## SYNPO2 SYNPO2 protein in Bos taurus

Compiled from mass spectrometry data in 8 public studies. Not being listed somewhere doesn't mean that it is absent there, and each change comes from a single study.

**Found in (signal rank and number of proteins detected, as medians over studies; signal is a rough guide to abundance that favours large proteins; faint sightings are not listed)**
  skeletal muscle | no. 120 of 580 (2 studies, 120 to 130)
  longissimus thoracis muscle | no. 150 of 600 (1 study)
  arcuate nucleus | no. 1800 of 4300 (1 study)
  testis | no. 2000 of 4400 (1 study)
  granulosa cells | no. 2900 of 4100 (1 study)

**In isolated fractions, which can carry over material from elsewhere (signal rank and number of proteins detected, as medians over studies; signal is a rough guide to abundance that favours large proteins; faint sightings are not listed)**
  oviduct, decellularized extracellular matrix | no. 240 of 2500 (1 study)
  ovarian medulla, decellularized extracellular matrix | no. 370 of 2200 (1 study)
  ovarian cortex, decellularized extracellular matrix | no. 490 of 1900 (1 study)

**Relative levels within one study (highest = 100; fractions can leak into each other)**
  oviduct decellularized extracellular matrix 100, ovarian medulla decellularized extracellular matrix 56, ovarian cortex decellularized extracellular matrix 37, endometrium decellularized extracellular matrix 17

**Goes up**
  primary bovine myoblast lines derived from skeletal muscle and expanded in culture | conventional differentiation medium vs undifferentiated myoblasts in myoblast medium | 3.1x (n=2)

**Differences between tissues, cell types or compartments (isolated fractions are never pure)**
  Bos taurus decellularized extracellular matrix | endometrium vs oviduct | 5.7x lower (n=10)